## Dmel\CG6310 – AT03632p, Drosophila melanogaster

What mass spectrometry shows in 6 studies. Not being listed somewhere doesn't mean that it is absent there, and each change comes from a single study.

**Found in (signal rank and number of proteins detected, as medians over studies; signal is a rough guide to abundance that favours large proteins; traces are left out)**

  prepupa | #3300 of 6900 (1 study)
  testis | #3600 of 5700 (1 study)

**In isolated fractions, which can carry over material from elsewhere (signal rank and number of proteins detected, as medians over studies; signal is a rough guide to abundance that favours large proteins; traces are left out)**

  L2-4 cells, final pellet | #270 of 3300 (1 study)
  L2-4 cells, soluble nuclear extract | #300 of 3800 (1 study)
  L2-4 cells, membranes | #350 of 3900 (1 study)
  L2-4 cells, chromatin | #430 of 3400 (1 study)
  L2-4 cells, cytoplasm | #780 of 3300 (1 study)
  S2 cells, lipid droplets | #1200 of 4100 (1 study)

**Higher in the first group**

  whole third instar Drosophila melanogaster larvae; POLγ exonuclease-deficient mtDNA mutator vs tamas wild-type control: 2.1x (n=4)
  Drosophila S2R+ cells; Fl(2)d knockdown vs lacZ control knockdown: 1.6x (n=4)

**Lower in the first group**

  whole third instar Drosophila melanogaster larvae; heterozygous atg2 mutation vs mtDNA mutator alone: 1.5x (n=4)
  whole third instar Drosophila melanogaster larvae; heterozygous dilp1 mutation vs mtDNA mutator alone: 1.6x (n=4)
  whole third instar Drosophila melanogaster larvae; heterozygous tim14 mutation vs mtDNA mutator alone: 2.3x (n=4)